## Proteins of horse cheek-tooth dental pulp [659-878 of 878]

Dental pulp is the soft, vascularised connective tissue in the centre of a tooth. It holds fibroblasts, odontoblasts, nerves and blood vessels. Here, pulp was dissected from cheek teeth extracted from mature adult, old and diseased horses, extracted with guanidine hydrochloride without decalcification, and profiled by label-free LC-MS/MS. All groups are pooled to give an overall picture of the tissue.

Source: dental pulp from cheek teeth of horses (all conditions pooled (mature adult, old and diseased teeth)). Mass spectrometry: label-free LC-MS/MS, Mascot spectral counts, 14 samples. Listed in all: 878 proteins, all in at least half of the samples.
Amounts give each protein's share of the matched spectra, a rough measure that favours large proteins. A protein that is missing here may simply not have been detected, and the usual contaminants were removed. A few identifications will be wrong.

659. RPS5 (Ribosomal protein S5)  0.015%, found in 10 of 14
660. TBCB (Tubulin folding cofactor B)  0.015%, found in 9 of 14
661. RPL22 (Ribosomal protein L22)  0.015%, found in 12 of 14
662. KRT2 (IF rod domain-containing protein)  0.015%, found in 9 of 14
663. RPL34 (60S ribosomal protein L34)  0.015%, found in 9 of 14
664. LOC106783161 (Sushi domain-containing protein)  0.015%, found in 11 of 14
665. FKBP10 (peptidylprolyl isomerase)  0.015%, found in 9 of 14
666. NUDT4 (diphosphoinositol-polyphosphate diphosphatase)  0.015%, found in 7 of 14
667. MPI (Mannose-6-phosphate isomerase)  0.015%, found in 11 of 14
668. BUB3 (BUB3 mitotic checkpoint protein)  0.015%, found in 9 of 14
669. APEH (Acylamino-acid-releasing enzyme)  0.015%, found in 9 of 14
670. HPRT1 (Hypoxanthine phosphoribosyltransferase)  0.015%, found in 10 of 14
671. LAMB1 (Laminin subunit beta 1)  0.015%, found in 8 of 14
672. SSR4 (Translocon-associated protein subunit delta)  0.015%, found in 10 of 14
673. ITPA (Inosine triphosphate pyrophosphatase)  0.014%, found in 11 of 14
674. PPP1R7 (Protein phosphatase 1 regulatory subunit 7)  0.014%, found in 10 of 14
675. SNX12 (Sorting nexin 12)  0.014%, found in 9 of 14
676. VPS35 (Vacuolar protein sorting-associated protein 35)  0.014%, found in 11 of 14
677. OSBPL2 (Oxysterol-binding protein)  0.014%, found in 10 of 14
678. PPP2R1A (Protein phosphatase 2 scaffold subunit Aalpha)  0.014%, found in 8 of 14
679. SLC25A12 (Solute carrier family 25 member 12)  0.014%, found in 7 of 14
680. HAPLN3 (Hyaluronan and proteoglycan link protein 3)  0.014%, found in 7 of 14
681. THYN1 (Thymocyte nuclear protein 1)  0.014%, found in 10 of 14
682. MAT2B (Methionine adenosyltransferase 2 subunit beta)  0.014%, found in 11 of 14
683. PFKP (6-phosphofructokinase)  0.014%, found in 8 of 14
684. ASRGL1 (Isoaspartyl peptidase/L-asparaginase)  0.014%, found in 10 of 14
685. ARL3 (ADP ribosylation factor like GTPase 3)  0.014%, found in 10 of 14
686. PDCD6IP (Programmed cell death 6 interacting protein)  0.014%, found in 8 of 14
687. DNAJB1 (DnaJ heat shock protein family (Hsp40) member B1)  0.014%, found in 9 of 14
688. HYOU1 (Hypoxia up-regulated 1)  0.014%, found in 9 of 14
689. EEA1 (Early endosome antigen 1)  0.014%, found in 9 of 14
690. SDHB (Succinate dehydrogenase [ubiquinone] iron-sulfur subunit, mitochondrial)  0.014%, found in 10 of 14
691. SERPING1 (Serpin family G member 1)  0.014%, found in 9 of 14
692. B2M (Beta-2-microglobulin)  0.014%, found in 9 of 14
693. EFTUD2 (116 kDa U5 small nuclear ribonucleoprotein component)  0.014%, found in 10 of 14
694. TPD52L2 (TPD52 like 2)  0.014%, found in 10 of 14
695. RPS18 (40S ribosomal protein S18)  0.013%, found in 8 of 14
696. RUVBL1 (RuvB-like helicase)  0.013%, found in 10 of 14
697. RTCB (RNA-splicing ligase RtcB homolog)  0.013%, found in 9 of 14
698. CKB (creatine kinase)  0.013%, found in 8 of 14
699. LRPAP1 (LDL receptor related protein associated protein 1)  0.013%, found in 8 of 14
700. DBI (Diazepam binding inhibitor, acyl-CoA binding protein)  0.013%, found in 7 of 14
701. ATP5IF1 (ATP synthase F1 subunit epsilon)  0.013%, found in 9 of 14
702. PHEX (Phosphate regulating endopeptidase homolog X-linked)  0.013%, found in 8 of 14
703. DLD (Dihydrolipoyl dehydrogenase)  0.013%, found in 8 of 14
704. FKBP2 (peptidylprolyl isomerase)  0.013%, found in 9 of 14
705. PAK2 (non-specific serine/threonine protein kinase)  0.013%, found in 8 of 14
706. SIRT5 (NAD-dependent protein deacylase sirtuin-5, mitochondrial)  0.013%, found in 10 of 14
707. GNAS (GNAS complex locus)  0.013%, found in 8 of 14
708. ATP6V1E1 (ATPase H+ transporting V1 subunit E1)  0.013%, found in 10 of 14
709. CAPZA2 (F-actin-capping protein subunit alpha)  0.013%, found in 7 of 14
710. PPA1 (inorganic diphosphatase)  0.013%, found in 9 of 14
711. MARCKSL1 (MARCKS like 1)  0.013%, found in 9 of 14
712. TIMM13 (Mitochondrial import inner membrane translocase subunit)  0.013%, found in 10 of 14
713. HSPB6 (Heat shock protein family B (small) member 6)  0.013%, found in 8 of 14
714. VAPA (VAMP associated protein A)  0.013%, found in 10 of 14
715. NDUFS3 (NADH dehydrogenase [ubiquinone] iron-sulfur protein 3, mitochondrial)  0.012%, found in 9 of 14
716. GPHN (Gephyrin)  0.012%, found in 9 of 14
717. CHCHD3 (Coiled-coil-helix-coiled-coil-helix domain containing 3)  0.012%, found in 9 of 14
718. COL4A1 (Collagen type IV alpha 1 chain)  0.012%, found in 7 of 14
719. NUCB1 (Nucleobindin 1)  0.012%, found in 9 of 14
720. RPS17 (40S ribosomal protein S17)  0.012%, found in 9 of 14
721. CYC1 (Cytochrome c1)  0.012%, found in 10 of 14
722. AP2A1 (AP-2 complex subunit alpha)  0.012%, found in 9 of 14
723. GBE1 (1,4-alpha-glucan branching enzyme)  0.012%, found in 9 of 14
724. SNX5 (Sorting nexin)  0.012%, found in 10 of 14
725. GNPDA1 (Glucosamine-6-phosphate isomerase)  0.012%, found in 9 of 14
726. ERLIN2 (Erlin)  0.012%, found in 8 of 14
727. TPT1 (Tumor protein, translationally-controlled 1)  0.012%, found in 8 of 14
728. SLC39A7 (Solute carrier family 39 member 7)  0.012%, found in 9 of 14
729. DCTN2 (Dynactin subunit 2)  0.012%, found in 8 of 14
730. WARS1 (Tryptophan--tRNA ligase, cytoplasmic)  0.012%, found in 10 of 14
731. DUT (Deoxyuridine 5'-triphosphate nucleotidohydrolase)  0.012%, found in 8 of 14
732. SNX6 (Sorting nexin)  0.012%, found in 7 of 14
733. TRIM28 (Tripartite motif containing 28)  0.012%, found in 8 of 14
734. ACE (Angiotensin-converting enzyme)  0.012%, found in 8 of 14
735. PFDN1 (Prefoldin subunit 1)  0.012%, found in 10 of 14
736. RPS26 (40S ribosomal protein S26)  0.012%, found in 10 of 14
737. MATR3 (Matrin 3)  0.012%, found in 9 of 14
738. CPVL (Carboxypeptidase vitellogenic like)  0.011%, found in 9 of 14
739. AZGP1 (Alpha-2-glycoprotein 1, zinc-binding)  0.011%, found in 8 of 14
740. ILK (Integrin-linked protein kinase)  0.011%, found in 7 of 14
741. PMP2 (Myelin P2 protein)  0.011%, found in 7 of 14
742. SRSF7 (Serine and arginine rich splicing factor 7)  0.011%, found in 9 of 14
743. AKR7A2 (NADP-dependent oxidoreductase domain-containing protein)  0.011%, found in 8 of 14
744. GNB4 (G protein subunit beta 4)  0.011%, found in 8 of 14
745. UAP1L1 (UDP-N-acetylglucosamine pyrophosphorylase 1 like 1)  0.011%, found in 9 of 14
746. C7 (Complement C7)  0.011%, found in 8 of 14
747. LYZ (Lysozyme)  0.011%, found in 7 of 14
748. SEC31A (SEC31 homolog A, COPII coat complex component)  0.011%, found in 8 of 14
749. HDLBP (High density lipoprotein binding protein)  0.011%, found in 8 of 14
750. FLOT1 (Flotillin)  0.011%, found in 7 of 14
751. ATP1B1 (Sodium/potassium-transporting ATPase subunit beta)  0.011%, found in 9 of 14
752. TGFB1I1 (Transforming growth factor beta-1-induced transcript 1 protein)  0.011%, found in 9 of 14
753. PPA2 (inorganic diphosphatase)  0.011%, found in 7 of 14
754. AK2 (Adenylate kinase 2)  0.01%, found in 8 of 14
755. CAST (Calpastatin)  0.01%, found in 7 of 14
756. ATP5F1D (ATP synthase F1 subunit delta)  0.01%, found in 9 of 14
757. SPTB (Spectrin beta chain)  0.01%, found in 8 of 14
758. DAG1 (Dystroglycan 1)  0.01%, found in 9 of 14
759. CTHRC1 (Collagen triple helix repeat containing 1)  0.01%, found in 9 of 14
760. TARS1 (threonine--tRNA ligase)  0.01%, found in 8 of 14
761. PSMB4 (Proteasome subunit beta)  0.01%, found in 8 of 14
762. RAB2A (RAB2A, member RAS onco family)  0.01%, found in 8 of 14
763. ISYNA1 (Inositol-3-phosphate synthase 1)  0.01%, found in 9 of 14
764. RUVBL2 (RuvB-like helicase)  0.01%, found in 9 of 14
765. ACADVL (Acyl-CoA dehydrogenase very long chain)  0.01%, found in 9 of 14
766. STMN2 (Stathmin)  0.01%, found in 9 of 14
767. ACOT9 (Acyl-CoA thioesterase 9)  0.01%, found in 9 of 14
768. RGN (Regucalcin)  0.01%, found in 9 of 14
769. PDLIM1 (PDZ and LIM domain 1)  0.01%, found in 7 of 14
770. CRIP2 (Cysteine rich protein 2)  0.01%, found in 8 of 14
771. EIF4E (Eukaryotic translation initiation factor 4E)  0.0099%, found in 9 of 14
772. GPI (Glucose-6-phosphate isomerase)  0.0099%, found in 9 of 14
773. NARS1 (asparagine--tRNA ligase)  0.0098%, found in 7 of 14
774. DNAJA1 (DnaJ heat shock protein family (Hsp40) member A1)  0.0098%, found in 7 of 14
775. PSMC1 (Proteasome 26S subunit, ATPase 1)  0.0098%, found in 8 of 14
776. NIPSNAP2 (Nipsnap homolog 2)  0.0097%, found in 7 of 14
777. LOC100051878 (Cytochrome b-c1 complex subunit 6)  0.0097%, found in 8 of 14
778. SET (SET nuclear proto-oncogene)  0.0096%, found in 8 of 14
779. CRYAB (Crystallin alpha B)  0.0096%, found in 7 of 14
780. FARSA (Phenylalanine--tRNA ligase alpha subunit)  0.0094%, found in 9 of 14
781. ACAT2 (Acetyl-CoA acetyltransferase 2)  0.0094%, found in 9 of 14
782. XPNPEP1 (X-prolyl aminopeptidase 1)  0.0092%, found in 9 of 14
783. TMOD3 (Tropomodulin 3)  0.0091%, found in 7 of 14
784. ITIH3 (Inter-alpha-trypsin inhibitor heavy chain 3)  0.0091%, found in 8 of 14
785. SYNCRIP (Synaptotagmin binding cytoplasmic RNA interacting protein)  0.009%, found in 7 of 14
786. GSR (Glutathione reductase)  0.0089%, found in 7 of 14
787. MAPK1 (Mitogen-activated protein kinase)  0.0088%, found in 8 of 14
788. SBDS (Ribosome maturation protein SBDS)  0.0088%, found in 7 of 14
789. UQCR10 (Complex III subunit 9)  0.0088%, found in 7 of 14
790. EIF3F (Eukaryotic translation initiation factor 3 subunit F)  0.0088%, found in 8 of 14
791. CD5L (CD5 molecule like)  0.0087%, found in 7 of 14
792. SF3B2 (Splicing factor 3b subunit 2)  0.0087%, found in 8 of 14
793. MYO1B (Myosin IB)  0.0087%, found in 8 of 14
794. TTR (Transthyretin)  0.0085%, found in 8 of 14
795. TXNL1 (Thioredoxin like 1)  0.0085%, found in 8 of 14
796. LPP (LIM domain containing preferred translocation partner in lipoma)  0.0085%, found in 8 of 14
797. VWA1 (von Willebrand factor A domain containing 1)  0.0085%, found in 8 of 14
798. OGDH (oxoglutarate dehydrogenase (succinyl-transferring))  0.0084%, found in 7 of 14
799. PPP2CB (Serine/threonine-protein phosphatase)  0.0084%, found in 8 of 14
800. DNAJA2 (DnaJ heat shock protein family (Hsp40) member A2)  0.0084%, found in 8 of 14
801. CYB5R3 (NADH-cytochrome b5 reductase)  0.0084%, found in 8 of 14
802. HMGB2 (High mobility group box 2)  0.0084%, found in 8 of 14
803. BLVRA (Biliverdin reductase A)  0.0084%, found in 8 of 14
804. HSPA2 (Heat shock protein family A (Hsp70) member 2)  0.0083%, found in 7 of 14
805. RBM39 (RNA binding motif protein 39)  0.0083%, found in 8 of 14
806. RPS15 (40S ribosomal protein S15)  0.0083%, found in 7 of 14
807. TBCA (Tubulin-specific chaperone A)  0.0082%, found in 8 of 14
808. RPL31 (60S ribosomal protein L31)  0.0082%, found in 8 of 14
809. ENDOD1 (Endonuclease domain containing 1)  0.0082%, found in 7 of 14
810. TRIM25 (Tripartite motif containing 25)  0.0082%, found in 8 of 14
811. FKBP4 (peptidylprolyl isomerase)  0.0082%, found in 8 of 14
812. THBS1 (Thrombospondin 1)  0.0082%, found in 7 of 14
813. OLA1 (Obg like ATPase 1)  0.0082%, found in 8 of 14
814. PSMB7 (Proteasome subunit beta)  0.0082%, found in 8 of 14
815. MTPN (Myotrophin)  0.0082%, found in 7 of 14
816. NDUFV3 (NADH dehydrogenase [ubiquinone] flavoprotein 3, mitochondrial)  0.0081%, found in 7 of 14
817. SRSF4 (Serine and arginine rich splicing factor 4)  0.0079%, found in 8 of 14
818. FKBP3 (peptidylprolyl isomerase)  0.0078%, found in 8 of 14
819. SGTA (Small glutamine rich tetratricopeptide repeat co-chaperone alpha)  0.0078%, found in 8 of 14
820. CRK (CRK proto-onco, adaptor protein)  0.0078%, found in 8 of 14
821. NCAM1 (Neural cell adhesion molecule 1)  0.0078%, found in 8 of 14
822. LTBP4 (Latent transforming growth factor beta binding protein 4)  0.0078%, found in 8 of 14
823. STX7 (Syntaxin 7)  0.0076%, found in 8 of 14
824. EML2 (EMAP like 2)  0.0076%, found in 7 of 14
825. UBE2M (Ubiquitin conjugating enzyme E2 M)  0.0076%, found in 8 of 14
826. CAPG (Capping actin protein, gelsolin like)  0.0076%, found in 7 of 14
827. PSMA1 (Proteasome subunit alpha type)  0.0075%, found in 7 of 14
828. GYS1 (Glycogen [starch] synthase)  0.0075%, found in 8 of 14
829. GMFG (Glia maturation factor gamma)  0.0074%, found in 7 of 14
830. HNRNPH2 (Heteroous nuclear ribonucleoprotein H2)  0.0073%, found in 7 of 14
831. CTNND1 (Catenin delta 1)  0.0073%, found in 7 of 14
832. PSME1 (Proteasome activator subunit 1)  0.0072%, found in 7 of 14
833. HDGF (Heparin binding growth factor)  0.0071%, found in 7 of 14
834. COX6B1 (Cytochrome c oxidase subunit)  0.0071%, found in 7 of 14
835. HINT2 (Histidine triad nucleotide binding protein 2)  0.007%, found in 7 of 14
836. TSPAN8 (Tetraspanin)  0.007%, found in 7 of 14
837. PSMA2 (Proteasome subunit alpha type)  0.007%, found in 7 of 14
838. NDUFA10 (NADH dehydrogenase [ubiquinone] 1 alpha subcomplex subunit 10, mitochondrial)  0.0068%, found in 7 of 14
839. MACF1 (Microtubule actin crosslinking factor 1)  0.0068%, found in 7 of 14
840. NDUFV1 (NADH dehydrogenase [ubiquinone] flavoprotein 1, mitochondrial)  0.0068%, found in 7 of 14
841. AIMP1 (Aminoacyl tRNA synthetase complex interacting multifunctional protein 1)  0.0068%, found in 7 of 14
842. ACSF2 (Acyl-CoA synthetase family member 2)  0.0068%, found in 7 of 14
843. GANAB (Glucosidase II alpha subunit)  0.0068%, found in 7 of 14
844. COL4A2 (Collagen type IV alpha 2 chain)  0.0068%, found in 7 of 14
845. MCAM (Melanoma cell adhesion molecule)  0.0068%, found in 7 of 14
846. PRKAR2A (Protein kinase cAMP-dependent type II regulatory subunit alpha)  0.0067%, found in 7 of 14
847. NEK9 (NIMA related kinase 9)  0.0067%, found in 7 of 14
848. FGF1 (Multifunctional fusion protein)  0.0067%, found in 7 of 14
849. ACIN1 (Apoptotic chromatin condensation inducer 1)  0.0067%, found in 7 of 14
850. RANBP1 (RAN binding protein 1)  0.0067%, found in 7 of 14
851. MBNL2 (Muscleblind like splicing regulator 2)  0.0067%, found in 7 of 14
852. ANP32A (Acidic leucine-rich nuclear phosphoprotein 32 family member)  0.0067%, found in 7 of 14
853. RNASE4 (Ribonuclease A family member 4)  0.0067%, found in 7 of 14
854. DYNLRB1 (Dynein light chain roadblock)  0.0066%, found in 7 of 14
855. CIRBP (Cold-inducible RNA-binding protein)  0.0066%, found in 7 of 14
856. NAXD (ATP-dependent (S)-NAD(P)H-hydrate dehydratase)  0.0066%, found in 7 of 14
857. GSPT1 (G1 to S phase transition 1)  0.0066%, found in 7 of 14
858. AARSD1 (Alanyl-tRNA synthetase domain containing 1)  0.0065%, found in 7 of 14
859. PFN2 (Profilin)  0.0065%, found in 7 of 14
860. NDUFA13 (NADH dehydrogenase [ubiquinone] 1 alpha subcomplex subunit 13)  0.0065%, found in 7 of 14
861. SNX18 (Sorting nexin)  0.0065%, found in 7 of 14
862. EFHD2 (EF-hand domain family member D2)  0.0065%, found in 7 of 14
863. PRDX4 (Peroxiredoxin 4)  0.0065%, found in 7 of 14
864. ALDH1A1 (Aldehyde dehydrogenase 1 family member A1)  0.0065%, found in 7 of 14
865. CTSB (Cathepsin B)  0.0065%, found in 7 of 14
866. PTGR3 (Prostaglandin reductase 3)  0.0062%, found in 7 of 14
867. S100A8 (Protein S100)  0.0062%, found in 7 of 14
868. SERPIND1 (Serpin family D member 1)  0.0061%, found in 7 of 14
869. EIF3D (Eukaryotic translation initiation factor 3 subunit D)  0.006%, found in 7 of 14
870. NUDT9 (Nudix hydrolase 9)  0.006%, found in 7 of 14
871. GARS1 (Glycine--tRNA ligase)  0.006%, found in 7 of 14
872. SNRPF (Sm protein F)  0.0059%, found in 7 of 14
873. AMPD2 (AMP deaminase)  0.0059%, found in 7 of 14
874. ESYT2 (Extended synaptotagmin 2)  0.0059%, found in 7 of 14
875. ATP5PB (ATP synthase subunit b)  0.0059%, found in 7 of 14
876. NDUFB10 (NADH dehydrogenase [ubiquinone] 1 beta subcomplex subunit 10)  0.0059%, found in 7 of 14
877. TPPP3 (Tubulin polymerization promoting protein family member 3)  0.0059%, found in 7 of 14
878. BANF1 (BAF nuclear assembly factor 1)  0.0058%, found in 7 of 14